## PP_4770 DUF2076 domain-containing protein in Pseudomonas putida [Q88DQ3]

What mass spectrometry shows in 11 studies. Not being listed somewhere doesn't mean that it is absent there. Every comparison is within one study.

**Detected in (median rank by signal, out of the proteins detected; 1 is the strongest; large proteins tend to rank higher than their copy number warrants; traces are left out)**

  cultured cells; #1200 of 2000 (9 studies, middle half 800 to 1200)

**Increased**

  L-malate added to D-alanine vs D-alanine alone [engineered Pseudomonas putida KT2440 strain grown in M9 minimal medium]: 1.7× (n=3)
  isoprenol vs no isoprenol [Pseudomonas putida KT2440 strain HGL0640 cultured in M9 glucose medium]: 1.8× (n=3)
  30 mM NaF vs no NaF in PP_3125 deletion [Pseudomonas putida KT2440 cells in early exponential growth]: 2× (n=3)
  0.2 mM NaF vs no NaF in crcB deletion [Pseudomonas putida KT2440 cells in early exponential growth]: 1.7× (n=3)
  gacA E197K and fabB L77P double mutant vs parental strain, both grown in 100 mM acetate [genome-reduced Pseudomonas putida KT2440 SEM1.4 cells grown on acetate minimal medium]: 2.7× (n=4)

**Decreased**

  48 h vs 8 h in deepwell plates [Pseudomonas putida KT2440 engineered strain 2595]: 2.9× (n=3)
  CRISPRi of PP_0812, PP_0815 vs control strain [Pseudomonas putida KT2440 isoprenol-producing CRISPRi strains]: 1.9× (n=3)
  CRISPRi of PP_0812, PP_4189 vs control strain [Pseudomonas putida KT2440 isoprenol-producing CRISPRi strains]: 1.8× (n=3)
  CRISPRi of PP_0813, PP_0814, PP_1769 vs control strain [Pseudomonas putida KT2440 isoprenol-producing CRISPRi strains]: 2.3× (n=3)
  CRISPRi of PP_0813, PP_0814 vs control strain [Pseudomonas putida KT2440 isoprenol-producing CRISPRi strains]: 2× (n=3)
  CRISPRi PP_0368+PP_0812+PP_0813+PP_0815 vs control strain [Pseudomonas putida KT2440 CRISPRi strains engineered for isoprenol production]: 1.9× (n=3)
  CRISPRi PP_0368+PP_0812+PP_0815+PP_2136 vs control strain [Pseudomonas putida KT2440 CRISPRi strains engineered for isoprenol production]: 1.6× (n=3)
  CRISPRi PP_0812+PP_0815+PP_2136 vs control strain [Pseudomonas putida KT2440 CRISPRi strains engineered for isoprenol production]: 1.9× (n=3)
  CRISPRi PP_0812+PP_2136 vs control strain [Pseudomonas putida KT2440 CRISPRi strains engineered for isoprenol production]: 2.2× (n=3)
  CRISPRi PP_0814+PP_0815+PP_1506 vs control strain [Pseudomonas putida KT2440 CRISPRi strains engineered for isoprenol production]: 2× (n=3)
  0.5 uM PQQ vs DMSO, start-phase culture [Pseudomonas putida KT2440 cells]: 3.6× (n=4)
  50 uM PQQ vs DMSO, start-phase culture [Pseudomonas putida KT2440 cells]: 4.1× (n=4)